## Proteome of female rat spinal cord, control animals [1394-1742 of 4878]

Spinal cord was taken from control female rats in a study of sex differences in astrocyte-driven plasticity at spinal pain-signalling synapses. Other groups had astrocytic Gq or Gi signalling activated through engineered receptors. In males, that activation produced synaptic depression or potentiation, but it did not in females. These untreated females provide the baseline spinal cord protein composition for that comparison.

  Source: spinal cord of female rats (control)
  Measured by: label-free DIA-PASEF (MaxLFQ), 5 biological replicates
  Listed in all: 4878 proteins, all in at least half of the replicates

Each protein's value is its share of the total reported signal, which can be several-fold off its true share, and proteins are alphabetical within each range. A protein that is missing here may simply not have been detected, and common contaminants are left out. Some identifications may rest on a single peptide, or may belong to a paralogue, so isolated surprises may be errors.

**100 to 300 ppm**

| gene | accession | description |
| --- | --- | --- |
| Abcb8 | Q5RKI8 | Mitochondrial potassium channel ATP-binding subunit |
| Agfg1 | Q4KLH5 | Arf-GAP domain and FG repeat-containing protein 1 |
| Aimp2 | Q32PX2 | Aminoacyl tRNA synthase complex-interacting multifunctional protein 2 |
| Akr1b7 | Q5RJP0 | Aldo-keto reductase family 1 member B7 |
| Aldh3a1/Aldh3a2 | P11883 | Aldehyde dehydrogenase, dimeric NADP-preferring |
| Anp32a/Anp32b | P49911 | Acidic leucine-rich nuclear phosphoprotein 32 family member A |
| Arfgef1 | D4A631 | Brefeldin A-inhibited guanine nucleotide-exchange protein 1 |
| Arsb | P50430 | Arylsulfatase B |
| Atg3 | Q6AZ50 | Ubiquitin-like-conjugating enzyme ATG3 |
| Atp5pf | P21571 | ATP synthase peripheral stalk subunit F6, mitochondrial |
| Bckdha | P11960 | 2-oxoisovalerate dehydrogenase subunit alpha, mitochondrial |
| Bnip1 | Q8VHI8 | Vesicle transport protein SEC20 |
| Cdc42bpa | O54874 | Serine/threonine-protein kinase MRCK alpha |
| Cdh2 | Q9Z1Y3 | Cadherin-2 |
| Cdk16/Cdk17/Cdk18 | Q63686 | Cyclin-dependent kinase 16 |
| Cep41 | Q4KM37 | Centrosomal protein of 41 kDa |
| Crym | Q9QYU4 | Ketimine reductase mu-crystallin |
| Dnajb6 | Q6AYU3 | DnaJ homolog subfamily B member 6 |
| Dpy19l1 | D4AD75 | Protein C-mannosyl-transferase DPY19L1 |
| Eif2s3/Eif2s3y | P81795 | Eukaryotic translation initiation factor 2 subunit 3, X-linked |
| Eif3b | Q4G061 | Eukaryotic translation initiation factor 3 subunit B |
| Eif4e | P63074 | Eukaryotic translation initiation factor 4E |
| Eif6 | Q3KRD8 | Eukaryotic translation initiation factor 6 |
| Elob | P62870 | Elongin-B |
| Erc1 | Q811U3 | ELKS/Rab6-interacting/CAST family member 1 |
| Gak | P97874 | Cyclin-G-associated kinase |
| Gamt | P10868 | Guanidinoacetate N-methyltransferase |
| Gatm | P50442 | Glycine amidinotransferase, mitochondrial |
| Glg1 | Q62638 | Golgi apparatus protein 1 |
| Hdgf | Q8VHK7 | Hepatoma-derived growth factor |
| Hexb | Q6AXR4 | Beta-hexosaminidase subunit beta |
| Htt | P51111 | Huntingtin |
| Inpp4a | Q62784 | Inositol polyphosphate-4-phosphatase type I A |
| Isyna1 | Q6AYK3 | Inositol-3-phosphate synthase 1 |
| Khsrp | Q99PF5 | Far upstream element-binding protein 2 |
| Magoh | Q27W02 | Protein mago nashi homolog |
| Msra | Q923M1 | Mitochondrial peptide methionine sulfoxide reductase |
| Mt-co1 | P05503 | Cytochrome c oxidase subunit 1 |
| Myo9b | Q63358 | Unconventional myosin-IXb |
| Nadk2 | Q1HCL7 | NAD kinase 2, mitochondrial |
| Nlrx1 | Q5FVQ8 | NLR family member X1 |
| Nup85 | Q4QQS8 | Nuclear pore complex protein Nup85 |
| Osgep | Q9WVS2 | tRNA N6-adenosine threonylcarbamoyltransferase |
| Pacsin2 | Q9QY17 | Protein kinase C and casein kinase substrate in neurons 2 protein |
| Pdap1 | Q62785 | 28 kDa heat- and acid-stable phosphoprotein |
| Pdk1 | Q63065 | [Pyruvate dehydrogenase (acetyl-transferring)] kinase isozyme 1, mitochondrial |
| Pdk2 | Q64536 | [Pyruvate dehydrogenase (acetyl-transferring)] kinase isozyme 2, mitochondrial |
| Pgls | P85971 | 6-phosphogluconolactonase |
| Pip5k1a/Pip5k1b/Pip5k1c | D3ZSI8 | Phosphatidylinositol 4-phosphate 5-kinase type-1 alpha |
| Pmpca | P20069 | Mitochondrial-processing peptidase subunit alpha |
| Pnpla8 | D3ZRC4 | Calcium-independent phospholipase A2-gamma |
| Poglut1 | G3V9D0 | Protein O-glucosyltransferase 1 |
| Ppp1r37 | B2RYF1 | Protein phosphatase 1 regulatory subunit 37 |
| Preb | Q9WTV0 | Guanine nucleotide-exchange factor SEC12 |
| Prune2 | Q5BJR4 | Protein prune homolog 2 |
| Psmd9 | Q9WTV5 | 26S proteasome non-ATPase regulatory subunit 9 |
| Ptpn9 | Q641Z2 | Tyrosine-protein phosphatase non-receptor type 9 |
| Sae1 | Q6AXQ0 | SUMO-activating enzyme subunit 1 |
| Sec13 | Q5XFW8 | Protein SEC13 homolog |
| Slc38a3 | Q9JHZ9 | Sodium-coupled neutral amino acid transporter 3 |
| Snph | B5DF41 | Syntaphilin |
| Snx27 | Q8K4V4 | Sorting nexin-27 |
| Ssbp1 | P28042 | Single-stranded DNA-binding protein, mitochondrial |
| Tmem100 | Q569C0 | Transmembrane protein 100 |
| Tmem11 | B0BN86 | Transmembrane protein 11, mitochondrial |
| Tmem163 | A9CMA6 | Transmembrane protein 163 |
| Trappc3 | Q5U1Z2 | Trafficking protein particle complex subunit 3 |
| Tuba8 | Q6AY56 | Tubulin alpha-8 chain |
| Uchl3 | Q91Y78 | Ubiquitin carboxyl-terminal hydrolase isozyme L3 |

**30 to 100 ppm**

| symbol | accession | description |
| --- | --- | --- |
| Abcb7 | Q704E8 | Iron-sulfur clusters transporter ABCB7, mitochondrial |
| Acaca | P11497 | Acetyl-CoA carboxylase 1 |
| Acot1/Acot2 | O88267 | Acyl-coenzyme A thioesterase 1 |
| Acot8 | Q8VHK0 | Acyl-coenzyme A thioesterase 8 |
| Adprh | Q02589 | ADP-ribosylhydrolase ARH1 |
| Afdn | O35889 | Afadin |
| Ak4 | Q9WUS0 | Adenylate kinase 4, mitochondrial |
| Aldh1a2/Aldh1b1 | Q63639 | Retinal dehydrogenase 2 |
| Ampd1/Ampd3 | P10759 | AMP deaminase 1 |
| Apc | P70478 | Adenomatous polyposis coli protein |
| Apeh | P13676 | Acylamino-acid-releasing enzyme |
| Apmap | Q7TP48 | Adipocyte plasma membrane-associated protein |
| App | P08592 | Amyloid-beta precursor protein |
| Appl2 | B4F779 | DCC-interacting protein 13-beta |
| Araf | P14056 | Serine/threonine-protein kinase A-Raf |
| Arhgap44 | F1LQX4 | Rho GTPase-activating protein 44 |
| Arl2 | O08697 | ADP-ribosylation factor-like protein 2 |
| Arpc5 | Q4KLF8 | Actin-related protein 2/3 complex subunit 5 |
| Asah1 | Q6P7S1 | Acid ceramidase |
| Asap1 | Q1AAU6 | Arf-GAP with SH3 domain, ANK repeat and PH domain-containing protein 1 |
| Asns | P49088 | Asparagine synthetase [glutamine-hydrolyzing] |
| Atcay | Q1M168 | Caytaxin |
| Atp9b | D4ABB8 | Probable phospholipid-transporting ATPase IIB |
| Atxn10 | Q9ER24 | Ataxin-10 |
| Bcar1 | Q63767 | Breast cancer anti-estrogen resistance protein 1 |
| Bcat2 | O35854 | Branched-chain-amino-acid aminotransferase, mitochondrial |
| Brsk1 | B2DD29 | Serine/threonine-protein kinase BRSK1 |
| Ca1 | B0BNN3 | Carbonic anhydrase 1 |
| Cacnb1/Cacnb2/Cacnb4 | P54283 | Voltage-dependent L-type calcium channel subunit beta-1 |
| Cacng2 | Q71RJ2 | Voltage-dependent calcium channel gamma-2 subunit |
| Cadm1 | Q6AYP5 | Cell adhesion molecule 1 |
| Camlg | Q6DGG9 | Guided entry of tail-anchored proteins factor CAMLG |
| Capn5 | Q8R4C0 | Calpain-5 |
| Cav1 | P41350 | Caveolin-1 |
| Ccnl1 | Q9R1Q2 | Cyclin-L1 |
| Cdc42ep1 | A1A5P0 | Cdc42 effector protein 1 |
| Cdc42se2 | A1L1K4 | CDC42 small effector protein 2 |
| Cdip1 | Q5U2U6 | Cell death-inducing p53-target protein 1 |
| Cdk18 | O35832 | Cyclin-dependent kinase 18 |
| Cept1 | Q6AXM5 | Choline/ethanolaminephosphotransferase 1 |
| Chek1 | Q91ZN7 | Serine/threonine-protein kinase Chk1 |
| Chp1 | P61023 | Calcineurin B homologous protein 1 |
| Clic1 | Q6MG61 | Chloride intracellular channel protein 1 |
| Clip1 | Q9JK25 | CAP-Gly domain-containing linker protein 1 |
| Clns1a | Q04753 | Methylosome subunit pICln |
| Clu | P05371 | Clusterin |
| Cntfr | Q08406 | Ciliary neurotrophic factor receptor subunit alpha |
| Col1a2 | P02466 | Collagen alpha-2(I) chain |
| Copg2 | D4ABY2 | Coatomer subunit gamma-2 |
| Coro7 | O35828 | Coronin-7 |
| Cp | P13635 | Ceruloplasmin |
| Cpne1 | D4A1R8 | Copine-1 |
| Cpt2 | P18886 | Carnitine O-palmitoyltransferase 2, mitochondrial |
| Crk | Q63768 | Adapter molecule crk |
| Csk | P32577 | Tyrosine-protein kinase CSK |
| Csnk1d | Q06486 | Casein kinase I isoform delta |
| Dad1 | P61805 | Dolichyl-diphosphooligosaccharide--protein glycosyltransferase subunit DAD1 |
| Dao | O35078 | D-amino-acid oxidase |
| Dhrs7b | Q5RJY4 | Dehydrogenase/reductase SDR family member 7B |
| Dkc1 | P40615 | H/ACA ribonucleoprotein complex subunit DKC1 |
| Dnajc3 | Q9R0T3 | DnaJ homolog subfamily C member 3 |
| Doc2b/Rph3a | P70610 | Double C2-like domain-containing protein beta |
| Dock9 | Q63603 | Dedicator of cytokinesis protein 9 |
| Dstyk | Q6XUX2 | Dual serine/threonine and tyrosine protein kinase |
| Dtnb | P84060 | Dystrobrevin beta |
| Dynlrb1 | P62628 | Dynein light chain roadblock-type 1 |
| Dzank1 | D4A039 | Double zinc ribbon and ankyrin repeat-containing protein 1 |
| Ebf1 | Q63398 | Transcription factor COE1 |
| Eif3i | B0BNA7 | Eukaryotic translation initiation factor 3 subunit I |
| Eif3j | A0JPM9 | Eukaryotic translation initiation factor 3 subunit J |
| Eif5b | B2GUV7 | Eukaryotic translation initiation factor 5B |
| Elp1 | Q8VHU4 | Elongator complex protein 1 |
| Emb | O88775 | Embigin |
| Emc10 | Q6AYH6 | ER membrane protein complex subunit 10 |
| Emc8 | Q5FVL2 | ER membrane protein complex subunit 8 |
| Epn1 | O88339 | Epsin-1 |
| Erc2 | Q8K3M6 | ERC protein 2 |
| Ero1a | Q8R4A1 | ERO1-like protein alpha |
| Etf1 | Q5U2Q7 | Eukaryotic peptide chain release factor subunit 1 |
| Evl | O08719 | Ena/VASP-like protein |
| Fam98a | Q5FWT1 | Protein FAM98A |
| Far1 | Q66H50 | Fatty acyl-CoA reductase 1 |
| Fdxr | P56522 | NADPH:adrenodoxin oxidoreductase, mitochondrial |
| Fgg | P02680 | Fibrinogen gamma chain |
| Fhl2 | O35115 | Four and a half LIM domains protein 2 |
| Fkbp1b | P97534 | Peptidyl-prolyl cis-trans isomerase FKBP1B |
| Flnc | D3ZHA0 | Filamin-C |
| Fxr1 | Q5XI81 | RNA-binding protein FXR1 |
| Gabbr1 | Q9Z0U4 | Gamma-aminobutyric acid type B receptor subunit 1 |
| Galm | Q66HG4 | Galactose mutarotase |
| Gclc | P19468 | Glutamate--cysteine ligase catalytic subunit |
| Gclm | P48508 | Glutamate--cysteine ligase regulatory subunit |
| Gde1 | Q9JL55 | Glycerophosphodiester phosphodiesterase 1 |
| Gfm1 | Q07803 | Elongation factor G, mitochondrial |
| Git1 | Q9Z272 | ARF GTPase-activating protein GIT1 |
| Gjb1 | P08033 | Gap junction beta-1 protein |
| Glrb | P20781 | Glycine receptor subunit beta |
| Gmps | Q4V7C6 | GMP synthase [glutamine-hydrolyzing] |
| Golga4 | Q5U4E6 | Golgin subfamily A member 4 |
| Gpr37l1 | Q9QYC5 | G-protein coupled receptor 37-like 1 |
| Grm2/Grm3 | P31421 | Metabotropic glutamate receptor 2 |
| Gsr | P70619 | Glutathione reductase |
| Gstk1 | P24473 | Glutathione S-transferase kappa 1 |
| Gtpbp4 | Q99P77 | GTP-binding protein 4 |
| Hap1 | P54256 | Huntingtin-associated protein 1 |
| Hapln2 | Q9ESM2 | Hyaluronan and proteoglycan link protein 2 |
| Hcn1/Hcn2/Hcn3/… | Q9JKB0 | Potassium/sodium hyperpolarization-activated cyclic nucleotide-gated channel 1 |
| Hcn2 | Q9JKA9 | Potassium/sodium hyperpolarization-activated cyclic nucleotide-gated channel 2 |
| Hdac6 | A0A8I6GM68 | Protein deacetylase HDAC6 |
| Hdhd2 | Q6AYR6 | Haloacid dehalogenase-like hydrolase domain-containing protein 2 |
| Hmgcl | P97519 | Hydroxymethylglutaryl-CoA lyase, mitochondrial |
| Hspa13 | O35162 | Heat shock 70 kDa protein 13 |
| Huwe1 | P51593 | E3 ubiquitin-protein ligase HUWE1 |
| Iah1 | Q711G3 | Isoamyl acetate-hydrolyzing esterase 1 homolog |
| Icam1 | Q00238 | Intercellular adhesion molecule 1 |
| Idi1 | O35760 | Isopentenyl-diphosphate Delta-isomerase 1 |
| Igsf21 | M0RAS4 | Immunoglobulin superfamily member 21 |
| Ilk | Q99J82 | Scaffold protein ILK |
| Impdh2 | E9PU28 | Inosine-5'-monophosphate dehydrogenase 2 |
| Itpr2 | P29995 | Inositol 1,4,5-trisphosphate-gated calcium channel ITPR2 |
| Itsn1 | Q9WVE9 | Intersectin-1 |
| Jup | Q6P0K8 | Junction plakoglobin |
| Kcnab1/Kcnab2 | P63144 | Voltage-gated potassium channel subunit beta-1 |
| Kcnj16 | P52191 | Inward rectifier potassium channel 16 |
| Kpna1/Kpna5 | P83953 | Importin subunit alpha-5 |
| Lias | Q5XIH4 | Lipoyl synthase, mitochondrial |
| Lin7c | Q792I0 | Protein lin-7 homolog C |
| Lnpep | P97629 | Leucyl-cystinyl aminopeptidase |
| Lpar1 | P61794 | Lysophosphatidic acid receptor 1 |
| Lrrc4b | P0CC10 | Leucine-rich repeat-containing protein 4B |
| Luzp1 | Q9ESV1 | Leucine zipper protein 1 |
| Lypla1 | P70470 | Acyl-protein thioesterase 1 |
| Map1lc3b | Q62625 | Microtubule-associated protein 1 light chain 3 beta |
| Mapk9 | P49186 | Mitogen-activated protein kinase 9 |
| Mat2b | Q5U2R0 | Methionine adenosyltransferase 2 subunit beta |
| Micu1 | Q6P6Q9 | Calcium uptake protein 1, mitochondrial |
| Mink1 | F1LP90 | Misshapen-like kinase 1 |
| Mrpl37 | Q6AXT0 | Large ribosomal subunit protein mL37 |
| Mtfr1l | Q5XII9 | Mitochondrial fission regulator 1-like |
| Mvk | P17256 | Mevalonate kinase |
| Myadm | Q6VBQ5 | Myeloid-associated differentiation marker |
| Myg1 | Q641W2 | MYG1 exonuclease |
| Myl3/Myl6 | P16409 | Myosin light chain 3 |
| Myo1b | Q05096 | Unconventional myosin-Ib |
| Naa25 | Q6QI44 | N-alpha-acetyltransferase 25, NatB auxiliary subunit |
| Nampt | Q80Z29 | Nicotinamide phosphoribosyltransferase |
| Nat8l | D3ZVU9 | N-acetylaspartate synthetase |
| Ncald | Q5PQN0 | Neurocalcin-delta |
| Ncln | Q5XIA1 | BOS complex subunit NCLN |
| Ncs1 | P62168 | Neuronal calcium sensor 1 |
| Nf1 | P97526 | Neurofibromin |
| Nfia | P09414 | Nuclear factor 1 A-type |
| Nmt1 | Q8K1Q0 | Glycylpeptide N-tetradecanoyltransferase 1 |
| Nubp1 | Q5I0L4 | Cytosolic Fe-S cluster assembly factor NUBP1 |
| Nudt5 | Q6AY63 | ADP-sugar pyrophosphatase |
| Nudt9 | Q5XIG0 | ADP-ribose pyrophosphatase, mitochondrial |
| Numb | Q2LC84 | Protein numb homolog |
| Ocrl | D3ZGS3 | Inositol polyphosphate 5-phosphatase OCRL |
| Oplah | P97608 | 5-oxoprolinase |
| Ostc | B0K025 | Oligosaccharyltransferase complex subunit OSTC |
| Ostf1 | Q6P686 | Osteoclast-stimulating factor 1 |
| Pam | P14925 | Peptidylglycine alpha-amidating monooxygenase |
| Pcbd1 | P61459 | Pterin-4-alpha-carbinolamine dehydratase |
| Pcca | P14882 | Propionyl-CoA carboxylase alpha chain, mitochondrial |
| Pdcd6 | G3V7W1 | Programmed cell death protein 6 |
| Pde4b | P14646 | 3',5'-cyclic-AMP phosphodiesterase 4B |
| Pdlim4 | P36202 | PDZ and LIM domain protein 4 |
| Pdlim5 | Q62920 | PDZ and LIM domain protein 5 |
| Pecam1 | Q3SWT0 | Platelet endothelial cell adhesion molecule |
| Pecr | Q9WVK3 | Peroxisomal trans-2-enoyl-CoA reductase |
| Pgap1 | Q765A7 | GPI inositol-deacylase |
| Phka1 | Q64649 | Phosphorylase b kinase regulatory subunit alpha, skeletal muscle isoform |
| Phkg1 | P13286 | Phosphorylase b kinase gamma catalytic chain, skeletal muscle/heart isoform |
| Pir | Q5M827 | Pirin |
| Pitpnb | P53812 | Phosphatidylinositol transfer protein beta isoform |
| Plcb4 | Q9QW07 | 1-phosphatidylinositol 4,5-bisphosphate phosphodiesterase beta-4 |
| Plscr3 | Q6QBQ4 | Phospholipid scramblase 3 |
| Pnpla2 | P0C548 | Patatin-like phospholipase domain-containing protein 2 |
| Ppm1b | P35815 | Protein phosphatase 1B |
| Ppm1e | Q80Z30 | Protein phosphatase 1E |
| Ppp1r14a | Q99MC0 | Protein phosphatase 1 regulatory subunit 14A |
| Ppp1r9a | O35867 | Neurabin-1 |
| Ppp2r2d | P56932 | Serine/threonine-protein phosphatase 2A 55 kDa regulatory subunit B delta isoform |
| Ppp2r5b | Q80W83 | Serine/threonine-protein phosphatase 2A 56 kDa regulatory subunit beta isoform |
| Prdx4 | Q9Z0V5 | Peroxiredoxin-4 |
| Prkaa1 | P54645 | 5'-AMP-activated protein kinase catalytic subunit alpha-1 |
| Prkcd | P09215 | Protein kinase C delta type |
| Prpf38b | Q6AXY7 | Pre-mRNA-splicing factor 38B |
| Prune1 | Q6AYG3 | Exopolyphosphatase PRUNE1 |
| Psmf1 | Q5XIU5 | Proteasome inhibitor PI31 subunit |
| Ptbp1/Ptbp3 | Q00438 | Polypyrimidine tract-binding protein 1 |
| Ptgds | P22057 | Prostaglandin-H2 D-isomerase |
| Ptpn23 | O88902 | Tyrosine-protein phosphatase non-receptor type 23 |
| Ptprn | Q63259 | Receptor-type tyrosine-protein phosphatase-like N |
| Puf60 | Q9WV25 | Poly(U)-binding-splicing factor PUF60 |
| Pygl | P09811 | Glycogen phosphorylase, liver form |
| Qprt | Q5I0M2 | Nicotinate-nucleotide pyrophosphorylase [carboxylating] |
| Rab28 | P51158 | Ras-related protein Rab-28 |
| Rab31 | Q6GQP4 | Ras-related protein Rab-31 |
| Rab3gap1 | P69735 | Rab3 GTPase-activating protein catalytic subunit |
| Rabggta | Q08602 | Geranylgeranyl transferase type-2 subunit alpha |
| Rabggtb | Q08603 | Geranylgeranyl transferase type-2 subunit beta |
| Rabif | Q08326 | Guanine nucleotide exchange factor MSS4 |
| Rapgef4 | Q9Z1C7 | Rap guanine nucleotide exchange factor 4 |
| Rasgrf1 | P28818 | Ras-specific guanine nucleotide-releasing factor 1 |
| Rbbp7 | Q71UF4 | Histone-binding protein RBBP7 |
| Rbbp9 | O88350 | Serine hydrolase RBBP9 |
| Rexo2 | Q5U1X1 | Oligoribonuclease, mitochondrial |
| Rmdn1 | Q4G069 | Regulator of microtubule dynamics protein 1 |
| Rmdn3 | Q66H15 | Regulator of microtubule dynamics protein 3 |
| Rnf114 | Q6J2U6 | E3 ubiquitin-protein ligase RNF114 |
| Rpap3 | Q68FQ7 | RNA polymerase II-associated protein 3 |
| Rpl29 | P25886 | Large ribosomal subunit protein eL29 |
| Rpl38 | P63174 | Large ribosomal subunit protein eL38 |
| Rplp1 | P19944 | Large ribosomal subunit protein P1 |
| Rps6ka1 | Q63531 | Ribosomal protein S6 kinase alpha-1 |
| RragB/Rraga | Q63487 | Ras-related GTP-binding protein B |
| S1pr1 | P48303 | Sphingosine 1-phosphate receptor 1 |
| Scd1/Scd2 | P07308 | Acyl-CoA desaturase 1 |
| Scn2b | P54900 | Sodium channel regulatory subunit beta-2 |
| Sec11a | P42667 | Signal peptidase complex catalytic subunit SEC11A |
| Sf3a2 | Q6AXT8 | Splicing factor 3A subunit 2 |
| Sh3kbp1 | Q925Q9 | SH3 domain-containing kinase-binding protein 1 |
| Slc15a2 | Q63424 | Solute carrier family 15 member 2 |
| Slc17a7 | Q62634 | Vesicular glutamate transporter 1 |
| Slc25a46 | Q5EB62 | Mitochondrial outer membrane protein SLC25A46 |
| Slc44a2 | B4F795 | Choline transporter-like protein 2 |
| Slc4a10/Slc4a8 | Q80ZA5 | Sodium-driven chloride bicarbonate exchanger |
| Slc8a2 | P48768 | Sodium/calcium exchanger 2 |
| Slc9a1 | P26431 | Sodium/hydrogen exchanger 1 |
| Slc9a6 | D3ZJ86 | Sodium/hydrogen exchanger 6 |
| Slk | O08815 | STE20-like serine/threonine-protein kinase |
| Smc1a | Q9Z1M9 | Structural maintenance of chromosomes protein 1A |
| Smc3 | P97690 | Structural maintenance of chromosomes protein 3 |
| Sort1 | O54861 | Sortilin |
| Src | Q9WUD9 | Proto-oncogene tyrosine-protein kinase Src |
| Srgap2 | D4A208 | SLIT-ROBO Rho GTPase-activating protein 2 |
| Srsf9 | Q5PPI1 | Serine/arginine-rich splicing factor 9 |
| Ssr1 | Q7TPJ0 | Translocon-associated protein subunit alpha |
| Ssr3 | Q08013 | Translocon-associated protein subunit gamma |
| Ssr4 | Q07984 | Translocon-associated protein subunit delta |
| Stam2 | Q5XHY7 | Signal transducing adapter molecule 2 |
| Stat3 | P52631 | Signal transducer and activator of transcription 3 |
| Stub1 | A6HD62 | E3 ubiquitin-protein ligase CHIP |
| Stx4 | Q08850 | Syntaxin-4 |
| Sult4a1 | P63047 | Sulfotransferase 4A1 |
| Supv3l1 | Q5EBA1 | ATP-dependent RNA helicase SUPV3L1, mitochondrial |
| Synpr | P22831 | Synaptoporin |
| Syt7 | Q62747 | Synaptotagmin-7 |
| Tamm41 | D3ZKT0 | Phosphatidate cytidylyltransferase, mitochondrial |
| Tars2 | Q68FW7 | Threonine--tRNA ligase, mitochondrial |
| Tfrc | Q99376 | Transferrin receptor protein 1 |
| Them6 | Q5XIE1 | Protein THEM6 |
| Timm23 | O35093 | Mitochondrial import inner membrane translocase subunit Tim23 |
| Tkfc | Q4KLZ6 | Triokinase/FMN cyclase |
| Tm9sf2 | Q66HG5 | Transmembrane 9 superfamily member 2 |
| Tmem41b | Q5FVN2 | Transmembrane protein 41B |
| Tmsb10 | P63312 | Thymosin beta-10 |
| Tpp1 | Q9EQV6 | Tripeptidyl-peptidase 1 |
| Trappc2l | B2RYU6 | Trafficking protein particle complex subunit 2-like protein |
| Trim3 | O70277 | Tripartite motif-containing protein 3 |
| Trio | F1M0Z1 | Triple functional domain protein |
| Tsc22d1 | P62501 | TSC22 domain family protein 1 |
| Tsg101 | Q6IRE4 | Tumor susceptibility gene 101 protein |
| Tyro3 | P55146 | Tyrosine-protein kinase receptor TYRO3 |
| Ublcp1 | Q5FWT7 | Ubiquitin-like domain-containing CTD phosphatase 1 |
| Ubxn4 | Q5HZY0 | UBX domain-containing protein 4 |
| Ufd1 | Q9ES53 | Ubiquitin recognition factor in ER-associated degradation protein 1 |
| Unc45a | Q32PZ3 | Protein unc-45 homolog A |
| Uqcc2 | B5DFN3 | Ubiquinol-cytochrome-c reductase complex assembly factor 2 |
| Usp7 | Q4VSI4 | Ubiquitin carboxyl-terminal hydrolase 7 |
| Vcpip1 | Q8CF97 | Deubiquitinating protein VCPIP1 |
| Vps33b | Q63616 | Vacuolar protein sorting-associated protein 33B |
| Vps45 | O08700 | Vacuolar protein sorting-associated protein 45 |
| Vwa5a | Q75WE7 | von Willebrand factor A domain-containing protein 5A |
| Wasf1 | Q5BJU7 | Actin-binding protein WASF1 |
| Wdr18 | Q499N3 | WD repeat-containing protein 18 |
| Wnk1 | Q9JIH7 | Serine/threonine-protein kinase WNK1 |
| Xpnpep1 | O54975 | Xaa-Pro aminopeptidase 1 |
| Xpo1 | Q80U96 | Exportin-1 |